# DDT (D-dopachrome decarboxylase) in Sus scrofa

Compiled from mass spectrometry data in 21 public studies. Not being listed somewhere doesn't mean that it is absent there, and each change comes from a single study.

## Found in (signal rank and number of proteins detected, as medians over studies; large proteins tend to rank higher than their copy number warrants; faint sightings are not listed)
liver [no. 250 of 1900 (1 study)]
pancreatic ductal organoids [no. 540 of 8300 (1 study)]
skeletal muscle [no. 530 of 3000 (1 study)]
pancreas [no. 900 of 6500 (2 studies, 410 to 1400)]
lung [no. 350 of 920 (1 study)]
cerebral cortex [no. 770 of 4600 (1 study)]
longissimus dorsi muscle [no. 840 of 5100 (1 study)]
lung [no. 870 of 4200 (2 studies)]
oocytes [no. 560 of 1700 (1 study)]
caudate nucleus [no. 1100 of 5100 (1 study)]
right ventricle [no. 1200 of 5000 (1 study)]
left ventricle [no. 1300 of 5000 (1 study)]
left atrium [no. 1400 of 5200 (1 study)]
right atrium [no. 1500 of 5200 (1 study)]
granulosa cells [no. 1400 of 4300 (1 study)]
lung upper lobe [no. 1200 of 2900 (1 study)]
lung lower lobe [no. 1200 of 3200 (1 study)]
heart left ventricle [no. 890 of 1300 (1 study)]
airway leukocytes [no. 1200 of 2400 (1 study)]
anterior pituitary cells [no. 2600 of 6400 (1 study)]
pituitary gland [no. 4200 of 6400 (1 study)]

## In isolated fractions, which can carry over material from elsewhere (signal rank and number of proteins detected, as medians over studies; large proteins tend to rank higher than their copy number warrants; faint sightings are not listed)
liver, microsomes [no. 310 of 1800 (1 study)]
seminal plasma, extracellular vesicles [no. 340 of 1700 (2 studies, 180 to 490)]
kidney, cytosol [no. 420 of 1600 (1 study)]

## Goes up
blood plasma of female Yorkshire pigs depleted of abundant proteins, 36 h into the experiment; abdominal sepsis with early APRV vs sham laparotomy: 11× (n=4)